# RPN3A 26S proteasome non-ATPase regulatory subunit 3 homolog A, Arabidopsis thaliana

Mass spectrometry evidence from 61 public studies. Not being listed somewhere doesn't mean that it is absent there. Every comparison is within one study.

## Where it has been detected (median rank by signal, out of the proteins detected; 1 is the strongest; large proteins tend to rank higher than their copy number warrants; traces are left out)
  mature pollen  no. 270 of 3700 (1 study)
  root  no. 440 of 5700 (6 studies, 220 to 830)
  leaf epidermis (Arabidopsis thaliana with Fusarium graminearum)  no. 480 of 3600 (1 study)
  cultured cells  no. 480 of 3500 (3 studies, 280 to 580)
  dry seed  no. 470 of 2800 (1 study)
  cell suspension culture  no. 650 of 4800 (1 study)
  leaf epidermis  no. 590 of 3700 (1 study)
  embryo  no. 450 of 1900 (1 study)
  whole plant  no. 710 of 4600 (5 studies, 280 to 2000)
  seedling  no. 750 of 4000 (15 studies, middle half 650 to 1100)
  shoot  no. 800 of 4400 (5 studies, 380 to 1400)
  rosette  no. 750 of 3800 (3 studies, 460 to 900)
  seed  no. 550 of 1400 (3 studies, 340 to 790)
  seedling (Arabidopsis thaliana with Actinacidiphila bryophytorum)  no. 790 of 2400 (1 study)
  seedling (Arabidopsis thaliana with Actinacidiphila cocklensis)  no. 820 of 2400 (1 study)
  leaf trichomes  no. 550 of 940 (1 study)
  leaf  no. 960 of 2800 (11 studies, middle half 870 to 1300)

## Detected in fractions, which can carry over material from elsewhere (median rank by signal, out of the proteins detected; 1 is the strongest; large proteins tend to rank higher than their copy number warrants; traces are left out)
  cultured cells, clathrin-coated vesicles  no. 140 of 3400 (1 study)
  seed, monosomes  no. 530 of 6300 (1 study)
  cell suspension culture, soluble fraction  no. 790 of 6000 (1 study)
  inflorescence, nuclei-enriched extract  no. 580 of 3200 (1 study)
  seed, polysomes  no. 990 of 5300 (1 study)
  chloroplasts  no. 920 of 3700 (1 study)

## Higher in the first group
  seeds of Arabidopsis thaliana accession Col-0 | imbibed (48 h) vs freshly harvested seeds, polysomal fraction | 4.3-fold (n=3)
  seedlings of Arabidopsis thaliana Col-0 | gun1-101 clpc1 double mutant (20 days) vs wild type (11 days) | 1.8-fold (n=3)
  shoots of 14-day-old Arabidopsis thaliana seedlings grown on MS Gelzan plates | proUBQ10::sfGFP-MfnG (OMY-producing) vs wild type | 1.5-fold (n=3)

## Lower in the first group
  seeds of Arabidopsis thaliana Col-0 | 72 h vs 48 h after imbibition | 3.7-fold (n=3)

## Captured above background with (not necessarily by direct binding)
  affinity purifications from Arabidopsis thaliana seedlings | PAG1 pull-down vs untagged Col-0 control, both without ATP | 20-fold (n=3)
  affinity purifications from Arabidopsis thaliana seedlings | RPT4a pull-down vs untagged Col-0 control, both without ATP | 91-fold (n=3)
  affinity purifications from Arabidopsis thaliana seedlings | RPT4b pull-down vs untagged Col-0 control, both without ATP | 56-fold (n=3)
  affinity purifications from Arabidopsis thaliana seedlings | PAG1 pull-down vs untagged Col-0 control, both with ATP | 60-fold (n=3)
  affinity purifications from Arabidopsis thaliana seedlings | RPT4a pull-down vs untagged Col-0 control, both with ATP | 140-fold (n=3)
  anti-HA immunoprecipitates from Arabidopsis thaliana seedlings | 3HA-FBW2 pull-down vs Col-0 control | quantified only in FBW2 bait (n=4)
  anti-HA immunoprecipitates from Arabidopsis thaliana seedlings | 3HA-FBW2 pull-down in ago1-27 mutant vs Col-0 control | quantified only in FBW2 in ago1-27 (n=4)
  anti-GFP pull-downs from 7-day-old Arabidopsis thaliana seedlings expressing AP-3β-GFP vs anti-GFP pull-downs from 7-day-old Arabidopsis thaliana seedlings expressing GFP | AP-3β-GFP pull-down vs GFP alone | quantified only in AP-3β-GFP (n=2)
  anti-GFP pull-downs from three-week-old Arabidopsis thaliana plants | SWP73B-YFP pull-down vs YFP-only control | 2.3-fold (n=6)
  anti-GFP pull-downs from three-week-old Arabidopsis thaliana plants | SWP73A-YFP pull-down vs YFP-only control | 2.4-fold (n=6)
  anti-GFP pull-downs from three-week-old Arabidopsis thaliana plants | SWI3D-YFP pull-down vs YFP-only control | 4.3-fold (n=3)

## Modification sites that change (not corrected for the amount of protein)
  K478 ubiquitination (K-ε-GG) (Q9LNU4): 10-day-old Arabidopsis thaliana seedlings | dexamethasone (10 µM, 6 h, VND7 induction) vs mock, in VND7-VP16-GR line | 2-fold higher (n=4)